== Proteins co-purified with client-trapping versus client-binding-deficient Get3 in Saccharomyces cerevisiae ==

Get3 is the cytosolic ATPase of the GET pathway, which captures tail-anchored membrane proteins after synthesis and delivers them to the Get1/Get2 receptor in the ER membrane. GFP-tagged Get3 carrying D57E, which blocks ATP hydrolysis and so traps bound clients, was immunoprecipitated from yeast lysates without detergent and released from the beads by TEV protease cleavage. The control bait also carries F190D and I193D, which disrupt the hydrophobic client-binding groove. Proteins favoured by the trapping bait are therefore candidate Get3 clients.

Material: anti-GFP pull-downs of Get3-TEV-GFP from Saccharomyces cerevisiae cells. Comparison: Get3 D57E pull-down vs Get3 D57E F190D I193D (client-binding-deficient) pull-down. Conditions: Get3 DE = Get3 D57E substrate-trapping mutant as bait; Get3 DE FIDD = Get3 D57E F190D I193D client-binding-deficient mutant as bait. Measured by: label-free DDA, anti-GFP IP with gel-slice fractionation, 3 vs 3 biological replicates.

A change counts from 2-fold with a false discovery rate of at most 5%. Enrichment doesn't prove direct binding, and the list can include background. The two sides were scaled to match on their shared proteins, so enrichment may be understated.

Of 1947 proteins compared, 15 were enriched.

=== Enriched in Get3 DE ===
  SED5 – Integral membrane protein SED5: 21-fold, 3/3 agree
  MCM7 – DNA replication licensing factor MCM7: 14-fold, 2/2 agree
  CHS1 – Chitin synthase 1: 14-fold, 3/3 agree
  TLG2 – t-SNARE affecting a late Golgi compartment protein 2: 12-fold, 3/3 agree
  ERG1 – Squalene epoxidase ERG1: 4.5-fold, 3/3 agree
  RPS5 – Small ribosomal subunit protein uS7: 4-fold, 3/3 agree

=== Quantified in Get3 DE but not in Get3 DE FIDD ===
  RNQ1 – [PIN+] prion protein RNQ1: 3/3 replicates
  UBC1 – Ubiquitin-conjugating enzyme E2 1: 3/3 replicates
  DSC3 – DSC E3 ubiquitin ligase complex subunit 3: 3/3 replicates
  MRP8 – Uncharacterized protein MRP8: 3/3 replicates
  MRPL17 – Large ribosomal subunit protein mL46: 3/3 replicates
  RMD1 – Sporulation protein RMD1: 3/3 replicates
  RPL15A/RPL15B – Large ribosomal subunit protein eL15A: 3/3 replicates
  RPC25 – DNA-directed RNA polymerase III subunit RPC8: 3/3 replicates
  SPT15 – TATA-box-binding protein: 3/3 replicates

The tail-anchored SNAREs Sed5 and Tlg2, classical GET pathway clients, are among the most strongly enriched with the trapping bait. Squalene epoxidase Erg1 is also enriched; it is anchored to the ER by a hairpin rather than a C-terminal tail anchor. Several nuclear, ribosomal and transcription proteins that are detected only with the trapping bait have no obvious membrane anchor and may be nonspecific co-purifiers.